cysQ (3'(2'),5'-bisphosphate nucleotidase CysQ) in Escherichia coli

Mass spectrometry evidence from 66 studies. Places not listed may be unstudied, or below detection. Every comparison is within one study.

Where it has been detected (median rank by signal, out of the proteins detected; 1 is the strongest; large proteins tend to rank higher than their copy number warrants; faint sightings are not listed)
- biofilm [no. 470 of 2100 (2 studies, 450 to 480)]
- biofilm (Proteus mirabilis with Escherichia coli) [no. 830 of 5300 (1 study)]
- biofilm (Proteus mirabilis with Escherichia coli with Enterococcus faecalis) [no. 930 of 5700 (1 study)]
- cultured cells (Escherichia coli with Escherichia phage hildybeyeler) [no. 680 of 2400 (1 study)]
- cultured cells (Escherichia coli with Piromyces finnis) [no. 640 of 1600 (1 study)]
- cultured cells [no. 720 of 1800 (57 studies, middle half 470 to 840)]
- adhered cells [no. 550 of 1000 (1 study)]
- cultured cells (Escherichia coli with Eggerthella lenta) [no. 700 of 1300 (1 study)]
- cultured cells (Escherichia coli with Escherichia virus T7) [no. 1200 of 2700 (1 study)]

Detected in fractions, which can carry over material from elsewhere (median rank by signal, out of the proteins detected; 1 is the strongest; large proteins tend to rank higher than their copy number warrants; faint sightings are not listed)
- cultured cells, soluble fraction [no. 410 of 2100 (1 study)]
- cultured cells, insoluble fraction [no. 460 of 2200 (1 study)]

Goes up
- Escherichia coli K-12 cells | editing-deficient IleRS vs wild-type IleRS, both with clpB deletion and norvaline added | 1.8× (n=4)
- Escherichia coli K-12 MG1655 cells grown in Gutnick minimal medium and nitrogen-starved for 24 h | sdsR deletion vs wild type | 1.4× (n=3)
- engineered formatotrophic Escherichia coli K4 strains | evolved K4Me1 vs K4e parental strain | 1.6× (n=3)

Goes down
- Escherichia coli K-12 cells growing in LB | 90 min outgrowth vs stationary phase (0 min) | 2.3× (n=2)
- Escherichia coli K-12 MG1655 cells grown in Gutnick minimal medium and nitrogen-starved for 24 h | hfq deletion vs wild type | 1.4× (n=3)
- Escherichia coli ATCC 25922 grown to early stationary phase in Mueller-Hinton broth | nitroxoline-resistant mutant M7 vs wild type | 2.1× (n=4)
- Escherichia coli K-12 MG1655 cultures | 5x rnpA49 amplification vs rnpA49 parent, both at 40 C | 2× (n=2)
- Escherichia coli BW25113 cells grown in M9 minimal medium | glucose plus casamino acids vs glucose only, wild type | 1.6× (n=3)
- Escherichia coli cells grown in M9 minimal medium | glucose plus casamino acids vs glucose only, strain LY177 | 1.8× (n=3)

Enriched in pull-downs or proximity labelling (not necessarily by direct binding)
- probe-labelled proteins enriched from live Escherichia coli K12 ΔpdxJ cells | PL10 probe enrichment vs DMSO | 2.2× (n=3)

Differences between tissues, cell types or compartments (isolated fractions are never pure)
- Escherichia coli K-12 MG1655 cells grown in LB to early stationary phase | Tris/Triton X-100-soluble fraction vs Tris-soluble fraction | quantified only in Tris-soluble (n=3)